== Iqank1 – IQ motif and ankyrin repeat domain-containing protein 1, Mus musculus [Q3TYL0] ==

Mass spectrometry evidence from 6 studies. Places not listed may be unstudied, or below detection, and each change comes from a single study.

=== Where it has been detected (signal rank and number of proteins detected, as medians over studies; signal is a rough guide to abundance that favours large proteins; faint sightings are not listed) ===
  sperm | #2000 of 4600 (2 studies, 1400 to 2600)
  round spermatids | #3100 of 6100 (2 studies, 2300 to 3900)
  testis | #3700 of 7200 (2 studies, 3300 to 4100)

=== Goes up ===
  sorted male germ cells from mouse testis | early diplotene vs late pachytene spermatocytes | 2.4-fold (n=3)